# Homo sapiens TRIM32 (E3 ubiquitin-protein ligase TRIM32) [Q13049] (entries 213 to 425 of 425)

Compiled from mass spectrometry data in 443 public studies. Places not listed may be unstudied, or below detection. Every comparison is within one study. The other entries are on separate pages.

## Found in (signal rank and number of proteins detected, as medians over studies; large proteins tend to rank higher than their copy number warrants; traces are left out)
- HFF-1 cells (Homo sapiens with Human betaherpesvirus 5) [#3400 of 5100 (1 study)]
- MOLT-4 cells [#3800 of 6100 (1 study)]
- HFFF2 cells (Homo sapiens with Human betaherpesvirus 5) [#4000 of 6800 (1 study)]
- embryonic stem cells [#4400 of 8100 (4 studies, 3800 to 4900)]
- AML cells [#3800 of 6200 (2 studies, 3100 to 4500)]
- left ventricle [#3800 of 6200 (3 studies, 3100 to 4600)]
- iPSC-derived astrocytes (Homo sapiens with JC polyomavirus) [#4200 of 7600 (1 study)]
- MDA-MB-468 cells [#4600 of 8800 (2 studies, 4500 to 4700)]
- A549 cells (Homo sapiens with Influenza A virus) [#4600 of 8800 (2 studies, 4200 to 5000)]
- pericytes [#4000 of 6500 (1 study)]
- H4 cells [#3500 of 5100 (1 study)]
- iPSC-derived myoblasts [#3700 of 5700 (1 study)]
- CaOV3 cells [#3500 of 5000 (1 study)]
- bronchial epithelial cells (Homo sapiens with Severe acute respiratory syndrome coronavirus 2) [#3600 of 5400 (1 study)]
- left atrium [#3600 of 5300 (1 study)]
- germinal vesicle oocytes [#3900 of 6000 (1 study)]
- T47D cells [#3900 of 6200 (2 studies, 3500 to 4300)]
- OPM-2 cells [#4500 of 8100 (1 study)]
- CD4+ CAR-T cells [#3600 of 5100 (1 study)]
- NCI-H660 cells [#4900 of 9500 (1 study)]
- OV231 cells [#4200 of 7200 (1 study)]
- bronchial epithelial cells (Homo sapiens with Severe acute respiratory syndrome-related coronavirus) [#3700 of 5400 (1 study)]
- MOLM-13 cells [#4100 of 6600 (2 studies, 2400 to 5800)]
- A673 cells [#4000 of 6300 (1 study)]
- Huh7 cells [#4600 of 8200 (5 studies, 2000 to 5100)]
- cardiac organoids [#4100 of 6600 (1 study)]
- iPSC-derived endothelial cells [#4200 of 6700 (1 study)]
- cancer cell lines [#4200 of 6900 (2 studies, 4000 to 4400)]
- A549-ACE2 cells (Homo sapiens with Severe acute respiratory syndrome-related coronavirus) [#3800 of 5700 (1 study)]
- pericytes (Homo sapiens with Severe acute respiratory syndrome coronavirus 2) [#4100 of 6500 (1 study)]
- synovial membrane [#4200 of 7000 (1 study)]
- iPSC-derived midbrain dopaminergic neurons [#4200 of 6800 (2 studies, 3400 to 5000)]
- MM.1S cells [#4500 of 7600 (2 studies, 4100 to 4800)]
- bronchial epithelial cells [#3800 of 5500 (1 study)]
- H1299 cells [#4400 of 7500 (2 studies, 3500 to 5300)]
- KM12L4a cells [#3800 of 5600 (1 study)]
- A431 cells [#4600 of 8000 (2 studies, 4100 to 5000)]
- HepG2 cells [#4700 of 8200 (8 studies, middle half 4300 to 4800)]
- pericytes (Homo sapiens with Human immunodeficiency virus 1 with Severe acute respiratory syndrome coronavirus 2) [#4200 of 6500 (1 study)]
- blastocyst [#3900 of 5800 (1 study)]
- granulosa cells [#3900 of 5700 (1 study)]
- HT-29 cells [#4500 of 7500 (3 studies, 4200 to 5100)]
- OVCAR-3 cells [#4800 of 8700 (2 studies, 4500 to 5100)]
- Jurkat cells [#4200 of 6500 (9 studies, middle half 3300 to 4500)]
- SW620 cells [#4300 of 6800 (3 studies, 4300 to 4700)]
- colon cancer cells [#4100 of 6100 (1 study)]
- SW1990 cells [#4400 of 7000 (1 study)]
- T-ALL cells [#4500 of 7500 (1 study)]
- LPS141 cells [#4300 of 6600 (1 study)]
- colorectal tumor [#5300 of 10000 (1 study)]
- VL-17A cells [#4100 of 6100 (1 study)]
- PANC-1 cells [#4700 of 7800 (3 studies, 3400 to 5500)]
- AC16 cells [#4300 of 6500 (2 studies, 4100 to 4500)]
- HUVEC [#5000 of 8900 (2 studies, 4500 to 5600)]
- iPSC-derived neural cells [#4900 of 8300 (1 study)]
- blood outgrowth endothelial cells [#4900 of 8300 (1 study)]
- organotypic epidermis [#4400 of 6700 (1 study)]
- LNCaP cells [#5100 of 8800 (1 study)]
- Huh7 cells (Homo sapiens with MERS coronavirus) [#4500 of 6900 (1 study)]
- thoracic aorta [#4500 of 6800 (1 study)]
- retinal pigment epithelium [#4600 of 7100 (1 study)]
- GSC456 glioblastoma stem cells [#4500 of 7000 (1 study)]
- pancreatic tumor [#4900 of 8200 (2 studies, 4700 to 5200)]
- Ewing sarcoma cells [#4700 of 7300 (1 study)]
- lymphoma cell lines [#5200 of 9100 (1 study)]
- CD34+ hematopoietic stem/progenitor cells [#4600 of 7000 (1 study)]
- liver endothelial cells [#5100 of 8400 (1 study)]
- A2780 cells [#4900 of 7600 (2 studies, 4300 to 5400)]
- KM12 cells [#4600 of 6700 (1 study)]
- adrenal gland [#4700 of 6900 (2 studies, 4300 to 5000)]
- brain endothelial cells [#5200 of 8500 (1 study)]
- iPSC-derived dopaminergic neurons [#5300 of 8800 (1 study)]
- liver sinusoidal endothelial cells [#4700 of 6800 (1 study)]
- cardiac endothelial cells [#5200 of 8400 (1 study)]
- medulloblastoma [#5200 of 8200 (1 study)]
- aortic endothelial cells [#5300 of 8600 (1 study)]
- T-REx-293 cells [#5400 of 8900 (1 study)]
- medulloblastoma tumor [#5200 of 8300 (1 study)]
- lung endothelial cells [#5300 of 8500 (1 study)]
- cultured cancer cells [#5300 of 8300 (1 study)]
- TT cells [#5200 of 8100 (1 study)]
- hESC-derived organoids [#4900 of 7200 (1 study)]
- kidney endothelial cells [#5400 of 8500 (1 study)]
- OCI-Ly1 cells [#5200 of 7900 (1 study)]
- iPSC-derived cardiomyocytes [#6100 of 11000 (1 study)]
- prostate cancer organoids [#4900 of 7100 (1 study)]
- KCNR cells [#5500 of 8700 (1 study)]
- KBM-7 cells [#5100 of 7500 (1 study)]
- gastric cancer cell lines [#5100 of 7500 (1 study)]
- microglia [#5100 of 7200 (1 study)]
- CD4+ T cells [#5200 of 7700 (1 study)]
- SK-N-BE(2) cells [#5300 of 7600 (1 study)]
- ovarian tumor [#5800 of 8900 (1 study)]
- endothelial colony forming cells [#5700 of 8300 (1 study)]
- trophectoderm-like cells [#5900 of 8600 (1 study)]
- HEK293 Flp-In cells [#5900 of 8400 (1 study)]
- Merkel cell carcinoma xenograft tumor (Homo sapiens with Mus musculus) [#6900 of 11000 (1 study)]

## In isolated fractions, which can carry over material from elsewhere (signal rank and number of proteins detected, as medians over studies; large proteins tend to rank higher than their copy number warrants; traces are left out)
- cerebral organoids, extracellular vesicles [#350 of 1300 (1 study)]
- ARPE-19 cells, extracellular vesicles [#430 of 1700 (1 study)]
- HEK293T cells, extracellular vesicles [#530 of 2500 (1 study)]
- fibroblasts, cytosol [#1100 of 6100 (1 study)]
- fibroblasts, cytosol (Homo sapiens with Murine respirovirus) [#1300 of 5900 (1 study)]
- A549 cells, late endosomes (Homo sapiens with Influenza A virus) [#1500 of 7200 (1 study)]
- fibroblasts, organelles (Homo sapiens with Murine respirovirus) [#1800 of 6700 (1 study)]
- IMR-90 cells, insoluble fraction [#1900 of 7300 (1 study)]
- A549 cells, early endosomes (Homo sapiens with Influenza A virus) [#2100 of 7400 (1 study)]

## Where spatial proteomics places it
- plasma membrane (UniProt gives cytoplasm and mitochondrion) [U2OS cells]
- golgi apparatus (UniProt gives cytoplasm and mitochondrion) [HEK293 cells]
- ribosome [SGBS adipocytes]
- cytosol [SGBS preadipocytes]

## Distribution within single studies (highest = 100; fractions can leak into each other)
- soft tissue cancer cell lines 100, autonomic ganglia cancer cell lines 82, thyroid cancer cells 80, pleura cancer cell lines 75, down to haematopoietic and lymphoid cancer cell lines 39
- foreskin fibroblasts 100, induced pluripotent stem cells 55, embryoid bodies 52
- RKO cells 100, induced pluripotent stem cells 52, HT-29 cells 43
- foreskin fibroblasts 100, embryonic stem cells 53, embryoid bodies 51
- G-361 cells 100, SK-MEL-3 cells 91, A375 cells 64, SH-4 cells 49, down to SK-MEL-1 cells 24
- COR-L24 cells 100, SU.86.86 cells 62, KYSE-270 cells 47, TT cells 29
- RPE1 cells 100, HCT116 cells 65, U2OS cells 58, HEK293T cells 30
- SNU-387 cells 100, SNU-182 cells 67, HLE cells 66, PH5CH hepatocytes 63, down to HepG2 cells 41
- SK-MEL-147 cells 100, LPS141 cells 67, SK-MEL-2 cells 60, BLM cells 53, down to NCI-H2030 cells 12
- MIA PaCa-2 cells 100, Panc 10.05 cells 87, HPAC cells 64, PANC-1 cells 30, down to AsPC-1 cells 10
- SNU-387 cells 100, PH5CM-LTb1 cells 90, PH5CH-LTm cells 83, SNU-182 cells 68, down to HepG2 cells 41
- fractions of HEK293T cells: REEP5-positive ER membrane vesicles 100, microsomes 17, whole 9
- fractions of HEK293T cells: SEC61b-positive ER membrane vesicles 100, microsomes 20, whole 9

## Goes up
- NS1 G184R vs NS1 G184 virus (F103/M106 background), in human A549 cells: quantified only in FM G184R (n=6)
- adrenocortical tumour vs normal adrenal tissue, in adrenal gland tissue from children: 1.5-fold (n=32)
- rosiglitazone vs solvent control, in adipocytes differentiated in culture from stromal vascular fraction cells of human subcutaneous adipose tissue: 1.7-fold (n=7)
- gefitinib-resistant HCC827/GR vs parental HCC827, in human HCC827 lung adenocarcinoma cells: 1.5-fold (n=3)
- LYSET knockout vs wild type, in lysosomes purified from human HEK293T cells: 1.6-fold (n=3)
- 14 days on 2D polystyrene vs day 0, in CD34-positive hematopoietic stem cells from mobilized peripheral blood of healthy donors, expanded in vitro: 1.7-fold (n=4)
- 14 days on 3D PDMS scaffolds vs day 0, in CD34-positive hematopoietic stem cells from mobilized peripheral blood of healthy donors, expanded in vitro: 1.7-fold (n=4)
- MG132 (from 2 h after infection) vs no MG132, in vaccinia virus infection at 12 h, in human HFFF-TERT fibroblasts: 1.4-fold (n=3)
- day 1 vs day 0 of neuronal differentiation, in H9 human embryonic stem cells differentiating into induced neurons by NGN2 induction: 1.4-fold (n=2)
- iPSC-derived endothelial cells (day 21) vs undifferentiated iPSCs, in human iPSC-derived endothelial cells vs human induced pluripotent stem cells: 1.7-fold (n=3)
- passage 0 vs day 17 of differentiation, in human induced pluripotent stem cells differentiated into keratinocytes in culture: 1.7-fold (n=5)
- day 1 vs day 0 of doxycycline-induced NGN3 differentiation, in human NGN3-inducible iPSC-derived neurons (NGN3m line) differentiated in culture: 1.7-fold (n=3)
- ATP6V1E1 knockdown vs non-targeting control, in lysosomes isolated by Lyso-IP from human K562 CRISPRi cells (total lysosomal extract): 2.5-fold (n=3)
- day 15 of differentiation vs day 0, wild type, in human LUHMES cells differentiated towards neurons in culture: quantified only in WT day 15 (n=3)
- lung tumor vs normal tumor-adjacent tissue, in lung tissue of non-small cell lung cancer patients: 1.5-fold (n=25)
- CL1-5 cell line vs CL1-0 cell line, in membrane proteins from human lung adenocarcinoma cell lines: 2.5-fold (n=3)
- TGF-β1 (10 days) vs untreated, in human MCF10A cells: 1.3-fold (n=2)
- long-term estrogen-deprived (LTED) cells in their own estrogen-free medium vs parental cells in normal medium, in human MCF7 breast cancer cells: 1.8-fold (n=3)
- tamoxifen-resistant (TAMR) cells with 4-hydroxytamoxifen vs parental cells in normal medium, in human MCF7 breast cancer cells: 1.8-fold (n=3)
- long-term estrogen deprivation vs parental regular medium, in human MCF7 breast cancer cells: 2-fold (n=3)
- EZH2 inhibitor vs DMSO, in human OCI-Ly18 diffuse large B cell lymphoma cells: 1.7-fold (n=4)
- DOT1L inhibitor plus EZH2 inhibitor vs DMSO, in human OCI-Ly18 diffuse large B cell lymphoma cells: 2.1-fold (n=4)
- EZH2 inhibitor vs DMSO, in human OCI-Ly7 diffuse large B cell lymphoma cells: 1.7-fold (n=4)
- retinoic acid in 10% FBS for 6 days vs undifferentiated, in human SH-SY5Y neuroblastoma cells: 1.9-fold (n=3)

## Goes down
- 22Rv1 prostate cancer cells vs benign RWPE-1 cells, both in MEM, in human 22Rv1 prostate cancer cells vs human RWPE-1 benign prostate epithelial cells: 1.9-fold (n=3)
- thalidomide-degrader-resistant vs parental, in human A1847 ovarian cancer cells: 1.7-fold (n=4)
- Torin vs DMSO, in cultured human cells (FamC set): 1.3-fold (n=4)
- invasive carcinoma vs FOXJ1-negative epithelium, in laser-microdissected epithelial cells from human fallopian tube lesions and high-grade serous carcinoma: 2-fold (n=6)
- CSC-enriched spheroids in serum-free 3D culture vs adherent parental cells in serum-containing medium, in human HCT116 colorectal cancer cells: 3.9-fold (n=3)
- doxycycline-induced SPG7 E409Q vs uninduced (DMSO), in human HEK cells with inducible His-tagged SPG7: 1.6-fold (n=5)
- simvastatin (25 µM, 48 h) vs vehicle control, in human HepG2 cells: quantified only in control (n=3, technical repeats)
- MVA infection with cytosine arabinoside (18 h) vs mock-infected, in human HFFF-TERT telomerase-immortalised foreskin fibroblasts: 1.8-fold (n=2)
- PSTK knockout vs wild type, both treated with BSO, in human HT-1080 cells: 2.2-fold (n=5)
- day 6 vs day 0 of neuronal differentiation, in H9 human embryonic stem cells differentiating into induced neurons by NGN2 induction: 1.3-fold (n=2)
- day 3 of neuronal differentiation vs undifferentiated iPSCs, in human KOLF2.1J iPSCs differentiated into neurons in culture: 1.6-fold (n=5)
- day 9 of differentiation vs day 0 iPSCs, in human Ff-I01 iPSCs differentiated into hepatocyte-like cells in 2D culture: 1.4-fold (n=3)
- apical-out suspension culture vs Matrigel culture, both in differentiation medium for 6 days, in human jejunal enteroids derived from adult stem cells: 2.4-fold (n=4)
- CDS2 knockout vs control sgRNA, in human K562 leukemia cells: 2.1-fold (n=4)
- differentiation day 1 (24 h) vs proliferating myoblasts (day -1), in immortalized human KM155C25 skeletal muscle satellite cells: 1.5-fold (n=3)
- differentiation day 2 (48 h) vs proliferating myoblasts (day -1), in immortalized human KM155C25 skeletal muscle satellite cells: 1.6-fold (n=3)
- differentiation day 3 (72 h) vs proliferating myoblasts (day -1), in immortalized human KM155C25 skeletal muscle satellite cells: 1.5-fold (n=3)
- differentiation day 4 (96 h) vs proliferating myoblasts (day -1), in immortalized human KM155C25 skeletal muscle satellite cells: 1.3-fold (n=3)
- LNCaP prostate cancer cells vs benign RWPE-1 cells, both in MEM, in human LNCaP prostate cancer cells vs human RWPE-1 benign prostate epithelial cells: 2.1-fold (n=3)
- A-83-01 vs no inhibitor, both with TGFb, in human LX2 hepatic stellate cells: 1.6-fold (n=3)
- palbociclib (7 days) vs DMSO, in serum-free culture medium of human MDA-MB-231 breast cancer cells: 1.7-fold (n=3)
- formalin-fixed paraffin-embedded vs fresh frozen preservation, in WHO grade I meningioma tumour tissue from patients: 1.8-fold (n=8)
- M1 polarization (LPS + IFN-gamma) vs M2 polarization (IL-4 + IL-13), in in vitro polarized macrophages derived from blood monocytes of healthy donors: 68-fold (n=3)
- doxycycline-induced CDS2 knockout vs DMSO vehicle, in human OMM2.5 uveal melanoma cells expressing Cas9 with a doxycycline-inducible CDS2 sgRNA: 1.5-fold (n=3)
- 500 nM brequinar (7 days) vs DMSO, in human PaTu-8902 pancreatic cancer cells: 1.4-fold (n=3)
- 5 uM brequinar (7 days) vs DMSO, in human PaTu-8902 pancreatic cancer cells: 1.7-fold (n=3)
- day 3 vs day 0 of neuronal induction, 2D culture, in human ReNcell neural stem cells differentiated into neurons: 1.6-fold (n=2)
- day 8 vs day 0 of neuronal induction, 2D culture, in human ReNcell neural stem cells differentiated into neurons: 1.3-fold (n=2)
- rosiglitazone vs DMSO (8 days), in in vitro differentiated human SGBS adipocytes: 1.7-fold (n=3)
- 10 µM TBBPS vs DMSO (8 days), in in vitro differentiated human SGBS adipocytes: 1.8-fold (n=4)
- differentiated vs undifferentiated, wild type, in human SH-SY5Y neuroblastoma cells: 1.6-fold (n=3)
- CDS2 knockout vs control sgRNA, in human SK-MEL-2 melanoma cells: 1.7-fold (n=4)
- hypoxia vs normoxia, both at pH 6.4, in human SW1222 colorectal cancer cells: 1.9-fold (n=3)
- acidic pH 6.4 vs pH 7.4, both in hypoxia, in human SW1222 colorectal cancer cells: 1.6-fold (n=3)
- reconditioning with whole blood vs decellularized, in tissue-engineered human veins: 1.4-fold (n=15)

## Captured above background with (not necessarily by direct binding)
- 3xFLAG-AMBRA1 pull-down vs 3xFLAG alone, in anti-FLAG pull-downs from human BT-16 atypical teratoid rhabdoid tumor cells: 3.8-fold (n=5)
- IQGAP3 promoter region 2 DNA pull-down vs control pull-down, in biotinylated DNA pull-downs from nuclear extracts of human glioblastoma stem cells: quantified only in promoter region 2 (n=2)
- wild-type iRhom2-3xHA pull-down vs GFP control, in anti-HA immunoprecipitates from human HEK293 cells stably expressing GFP or HA-tagged mouse iRhom2: quantified only in wild-type iRhom2 (n=3)
- FLAG-POLR3B wild type pull-down vs empty FLAG vector, both with riluzole, in anti-FLAG pull-downs from human HEK293 cells transfected with FLAG-tagged constructs: quantified only in WT riluzole (n=3)
- FLAG-POLR3B R103H pull-down vs empty FLAG vector, both with riluzole, in anti-FLAG pull-downs from human HEK293 cells transfected with FLAG-tagged constructs: quantified only in R103H riluzole (n=3)
- FLAG-POLR3B wild type pull-down vs empty FLAG vector, 11 h, in anti-FLAG pull-downs from human HEK293 cells transfected with FLAG-tagged constructs: quantified only in WT 11 h (n=3)
- GFP-NRBP1 pull-down vs wild-type cells (no GFP), untreated, in anti-GFP pull-downs from human HEK293 cells: 2.7-fold (n=5, technical repeats)
- GFP-NRBP1 pull-down vs wild-type cells (no GFP), both treated with 0.5 M sorbitol for 30 min, in anti-GFP pull-downs from human HEK293 cells: 2.4-fold (n=5, technical repeats)
- PKA C alpha W197R pull-down vs negative control, in anti-FLAG pull-downs from human HEK293 cells: quantified only in PKA Ca W197R (n=2)
- Strep-tagged ubiquitin pull-down vs empty beads, in Strep-Tactin pull-downs from human HEK293T whole cell extract: 5.3-fold (n=3)
- EGFP-SEPT6 with RID-CA pull-down vs empty vector control, in anti-EGFP pull-downs from human HEK293T cells: quantified only in SEPT6 + RID-CA (n=3)
- EGFP-SEPT6 with RID-WT pull-down vs empty vector control, in anti-EGFP pull-downs from human HEK293T cells: quantified only in SEPT6 + RID-WT (n=3)
- EGFP-SEPT6-4KR with RID-WT pull-down vs empty vector control, in anti-EGFP pull-downs from human HEK293T cells: quantified only in SEPT6-4KR + RID-WT (n=3)

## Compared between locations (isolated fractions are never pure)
- late vs early endosomes, infected without amphotericin B, in Homo sapiens A549 cells: 1.7-fold higher (n=3)
- cancer-associated fibroblasts vs cancer cell lines, in Homo sapiens: 2.2-fold higher (n=3)
- FOXJ1-positive vs FOXJ1-negative epithelium, in laser-microdissected epithelial cells from human fallopian tube lesions and high-grade serous carcinoma: 1.5-fold higher (n=25)
- fibroblasts vs iPSCs, in Homo sapiens: 1.8-fold higher (n=3)
- foreskin fibroblasts vs H9 embryonic stem cells, in Homo sapiens: 1.6-fold higher (n=3)
- foreskin fibroblasts vs HS980 embryonic stem cells, in Homo sapiens: 1.5-fold higher (n=3)
- hiPS cells vs HEK293 cells, both carrying inducible KRAB-dCas9, in Homo sapiens: 3.1-fold lower (n=3)
- RKO cells vs iPSCs, in Homo sapiens: 1.9-fold higher (n=3)

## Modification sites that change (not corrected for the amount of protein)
- K175 ubiquitylation (GlyGly on lysine) (Q13049): atrial fibrillation vs sinus rhythm, in left atrial appendage tissue of patients undergoing cardiac valve surgery: 1.6-fold lower (n=3)
- S328 phosphorylation (Q13049): RICTOR shRNA vs scrambled shRNA, both not irradiated, in human ACHN kidney cancer cells with RICTOR shRNA vs human ACHN kidney cancer cells with scrambled shRNA: 5.4-fold lower (n=4)
- S335 phosphorylation (Q13049): DYRK1B-SFB overexpression (doxycycline, 36 h) vs DYRK1B control line, in human RPE1 epithelial cells: 1.4-fold lower (n=2)
- S335 phosphorylation (Q13049): DYRK1A(WT)-SFB overexpression vs parental, in human RPE-1 retinal pigment epithelial cells: 1.3-fold lower (n=4)
- S335 phosphorylation (Q13049): kinase-dead DYRK1A(K188R)-SFB vs wild-type DYRK1A-SFB overexpression, in human RPE-1 retinal pigment epithelial cells: 1.4-fold higher (n=4)
- S335 and/or S339 phosphorylation (Q13049): monkeypox virus infection (24 h) vs mock, in human foreskin fibroblast HFF-1 cells: 1.9-fold lower (n=5)
- S335 and/or S339 phosphorylation (Q13049): cisplatin for 24 h vs untreated, V5-CT45 cells, in human OVCAR5 ovarian cancer cells: 2.2-fold higher (n=4)
- S339 phosphorylation (Q13049): DYRK1B-SFB overexpression (doxycycline, 36 h) vs DYRK1B control line, in human RPE1 epithelial cells: 1.5-fold lower (n=2)
- S339 phosphorylation (Q13049): DYRK1A(WT)-SFB overexpression vs parental, in human RPE-1 retinal pigment epithelial cells: 1.4-fold lower (n=4)
- S339 phosphorylation (Q13049): kinase-dead DYRK1A(K188R)-SFB vs wild-type DYRK1A-SFB overexpression, in human RPE-1 retinal pigment epithelial cells: 1.4-fold higher (n=4)